# TGGT1_221620, Tubulin beta chain, Toxoplasma gondii

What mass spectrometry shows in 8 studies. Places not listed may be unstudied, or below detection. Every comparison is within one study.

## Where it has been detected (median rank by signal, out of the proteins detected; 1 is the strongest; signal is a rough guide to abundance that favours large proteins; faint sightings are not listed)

• cultured cells: #200 of 2600 (1 study)
• tachyzoites: #310 of 4400 (3 studies, 18 to 330)

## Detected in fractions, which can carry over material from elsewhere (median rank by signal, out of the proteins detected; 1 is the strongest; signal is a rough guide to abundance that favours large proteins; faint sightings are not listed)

• tachyzoites, exosomes: #8 of 320 (1 study)
• tachyzoites, cytoskeleton: #33 of 980 (1 study)
• tachyzoites, ectosomes: #28 of 230 (1 study)
• tachyzoites, vesicle-depleted supernatant: #96 of 510 (1 study)

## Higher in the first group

• Toxoplasma gondii infection vs uninfected [cultured human cells]: quantified only in infected (n=6)

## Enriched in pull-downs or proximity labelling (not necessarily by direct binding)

• CGP-TurboID biotinylation vs parental strain without TurboID [streptavidin pull-downs from Toxoplasma gondii RH tachyzoites grown in human fibroblasts]: 5.7-fold (n=3)
• FRM1-TurboID biotinylation vs parental strain without TurboID [streptavidin pull-downs from Toxoplasma gondii RH tachyzoites grown in human fibroblasts]: 13-fold (n=3)